## Rattus norvegicus Rdx Radixin [E9PT65]

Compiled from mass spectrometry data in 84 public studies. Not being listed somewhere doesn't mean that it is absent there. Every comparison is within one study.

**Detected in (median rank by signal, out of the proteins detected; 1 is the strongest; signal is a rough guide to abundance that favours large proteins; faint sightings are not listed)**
- glomerulus	#76 of 6200 (1 study)
- urine	#65 of 1900 (1 study)
- kidney tubules	#150 of 5900 (1 study)
- prostate	#120 of 3900 (1 study)
- kidney	#360 of 6200 (4 studies, 23 to 840)
- oligodendrocyte precursor cells	#290 of 3400 (1 study)
- lung	#560 of 7600 (2 studies, 550 to 560)
- R28 cells	#430 of 4200 (1 study)
- primitive heart tube	#610 of 7100 (1 study)
- heart primordium	#690 of 7200 (1 study)
- liver	#500 of 3500 (9 studies, middle half 290 to 630)
- neurointermediate lobe of pituitary	#740 of 7400 (2 studies, 640 to 830)
- bone marrow mesenchymal stromal cells	#810 of 7300 (1 study)
- ependymal cells	#340 of 1100 (1 study)
- primary hepatocytes	#510 of 2200 (1 study)
- heart left ventricle	#630 of 3300 (4 studies, 450 to 1200)
- cardiomyocyte-neuron co-culture	#570 of 2500 (1 study)
- liver microtissues	#340 of 880 (1 study)
- INS-1E cells	#960 of 6300 (2 studies, 700 to 1200)
- cerebellar white matter	#900 of 4900 (1 study)
- trigeminal ganglion	#900 of 4800 (1 study)
- heart	#920 of 4300 (8 studies, middle half 670 to 1300)
- INS-1 cells	#1000 of 5000 (1 study)
- right ventricle	#1100 of 5300 (1 study)
- left atrium	#1100 of 5600 (1 study)
- cardiomyocytes	#950 of 4000 (3 studies, 550 to 1100)
- submandibular gland	#1000 of 4700 (1 study)
- right atrium	#1200 of 5700 (1 study)
- cultured neuronal cells	#1300 of 6300 (1 study)
- thymus	#1000 of 3800 (1 study)
- cochlea	#740 of 2000 (1 study)
- hippocampus	#1100 of 4400 (9 studies, middle half 940 to 1400)
- cardiac fibroblasts	#880 of 2800 (1 study)
- left ventricle	#1300 of 5400 (1 study)
- NR8383 cells	#1400 of 6000 (1 study)
- skeletal muscle	#1100 of 3400 (1 study)
- brain	#1200 of 3900 (3 studies, 1200 to 1600)
- skin	#540 of 780 (1 study)
- astrocytes	#1200 of 3700 (1 study)
- cerebral cortex	#1200 of 3900 (1 study)
- visual cortex	#860 of 1900 (1 study)
- cerebellum molecular layer	#1500 of 5100 (1 study)
- nucleus accumbens	#1600 of 5900 (2 studies, 1100 to 2000)
- atrial cardiomyocytes	#1500 of 4400 (1 study)
- cortical neurons	#1400 of 3300 (2 studies, 960 to 1900)
- frontal cortex	#2000 of 5800 (2 studies, 1400 to 2500)
- RCS cells	#1500 of 3400 (1 study)
- spinal dorsal horn	#1100 of 1700 (1 study)
- testis	#1800 of 4400 (2 studies, 1400 to 2100)
- biotube graft	#1100 of 1600 (1 study)
- PC12 cells	#1700 of 3700 (2 studies, 1500 to 1900)
- spinal cord	#2300 of 6700 (2 studies)
- medial amygdala	#2000 of 4500 (1 study)
- neocortex	#1700 of 3300 (1 study)
- medial prefrontal cortex	#2100 of 4500 (1 study)
- spermatids	#2800 of 4200 (1 study)

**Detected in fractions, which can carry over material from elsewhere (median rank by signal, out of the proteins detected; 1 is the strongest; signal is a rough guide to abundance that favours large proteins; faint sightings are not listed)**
- liver, microsomes	#320 of 5400 (1 study)
- INS-1E cells, cytoplasm	#730 of 6800 (1 study)
- cultured neuronal cells, culture medium	#510 of 2900 (1 study)
- right ventricle, mitochondria	#470 of 2500 (1 study)
- hippocampus, synaptoneurosomes	#830 of 3800 (1 study)
- L6 myoblasts, membranes	#1100 of 6200 (1 study)
- frontal cortex, synaptosomes	#1400 of 6700 (1 study)
- INS-1E cells, nucleus	#2200 of 9300 (1 study)
- INS-1E cells, membranes	#2500 of 9300 (1 study)

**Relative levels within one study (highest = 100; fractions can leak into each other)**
- lung 100, kidney 82, skeletal muscle 42, testis 20
- liver 100, kidney 67, brain 37, testis 27
- fractions of INS-1E cells: cytoplasm 100, whole 34, nucleus 17, membranes 14

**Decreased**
- Tbx18 transduction vs GFP transduction, in neonatal rat ventricular myocytes in culture: 1.6× (n=5)

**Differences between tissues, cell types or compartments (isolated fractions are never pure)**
- synaptic vesicle fraction vs synaptosome fraction, in Rattus norvegicus brain: 3.3× lower (n=3)
- brain vs liver, in Rattus norvegicus: 2.7× lower (n=3)
- cytoplasm vs total lysate, in Rattus norvegicus INS-1E cells: 1.9× higher (n=3)
- membrane fraction vs total lysate, in Rattus norvegicus INS-1E cells: 3× lower (n=3)
- nucleus vs total lysate, in Rattus norvegicus INS-1E cells: 2× lower (n=3)
- leg muscle vs kidney, in Rattus norvegicus: 1.7× lower (n=4)
- testis vs kidney, in Rattus norvegicus: 4× lower (n=4)
- testis vs liver, in Rattus norvegicus: 3.4× lower (n=3)